arx-7 (Actin-related protein 2/3 complex subunit 5), Caenorhabditis elegans

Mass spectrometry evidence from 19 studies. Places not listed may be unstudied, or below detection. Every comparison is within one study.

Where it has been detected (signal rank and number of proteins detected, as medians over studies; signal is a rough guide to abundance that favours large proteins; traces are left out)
- young adult	rank 1100 of 5200 (2 studies, 1000 to 1100)
- embryo	rank 900 of 1900 (1 study)
- whole body	rank 1600 of 4700 (5 studies, 510 to 1900)
- dauer larva	rank 1300 of 3100 (1 study)
- larva	rank 1300 of 3300 (1 study)
- whole animal	rank 2100 of 5200 (2 studies, 1900 to 2300)
- adult worm	rank 1400 of 2100 (1 study)
- whole organism	rank 1900 of 3800 (5 studies, 1200 to 2500)
- gonad	rank 1600 of 2500 (1 study)
- intestine	rank 1500 of 2200 (1 study)

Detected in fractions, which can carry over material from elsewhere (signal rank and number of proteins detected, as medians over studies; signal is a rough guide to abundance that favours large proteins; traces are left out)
- whole-animal lysate, soluble fraction	rank 1200 of 4000 (1 study)

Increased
- single whole adult Caenorhabditis elegans worms; adult day 10 vs adult day 1: 2× (n=10)
- single whole adult Caenorhabditis elegans worms; adult day 5 vs adult day 1: 1.7× (n=11)

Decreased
- insoluble fraction of lysate from non-synchronized hsp-17 deletion Caenorhabditis elegans heated at 37 °C; added Hsp16.2 vs no added chaperone: quantified only in lysate alone (n=4)